**Staphylococcus aureus SAOUHSC_00945 Magnesium transporter MgtE**

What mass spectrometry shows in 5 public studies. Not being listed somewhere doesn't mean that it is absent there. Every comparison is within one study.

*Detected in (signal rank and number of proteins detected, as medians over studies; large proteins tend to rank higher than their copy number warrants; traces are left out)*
cultured cells | rank 1100 of 1600 (3 studies, 680 to 1100)

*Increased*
sorafenib-resistant isolate (2nd) vs wild type [Staphylococcus aureus NCTC 8325 cells grown in B medium]: 2.7x (n=4)
sorafenib-resistant isolate (3rd) vs wild type [Staphylococcus aureus NCTC 8325 cells grown in B medium]: 2.6x (n=4)
A549 cell infection environment vs TSB medium [ciprofloxacin-sensitive Staphylococcus aureus (strain NCTC 8325 background)]: 1.5x (n=3)

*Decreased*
monensin-resistant mutant 3 vs susceptible parent strain [Staphylococcus aureus USA300 JE2 strains grown in Mueller-Hinton broth]: 1.4x (n=2)
monensin-resistant mutant 4 vs susceptible parent strain [Staphylococcus aureus USA300 JE2 strains grown in Mueller-Hinton broth]: 1.3x (n=2)